== Putative zinc finger protein 730 (ZNF730) in Homo sapiens [Q6ZMV8] ==

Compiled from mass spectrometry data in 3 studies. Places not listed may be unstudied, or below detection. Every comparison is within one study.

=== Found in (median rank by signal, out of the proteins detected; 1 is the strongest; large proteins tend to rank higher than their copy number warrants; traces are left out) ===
* Merkel cell carcinoma xenograft tumor (Homo sapiens with Mus musculus) | rank 3800 of 11000 (1 study)

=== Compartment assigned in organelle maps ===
* nucleus | NCI-H1975 cells

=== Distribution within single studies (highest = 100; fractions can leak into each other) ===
* 697 cells 100, PF-382 cells 85, RPMI-8402 cells 84, COG-LL-332h cells 82, down to TALL-104 cells 25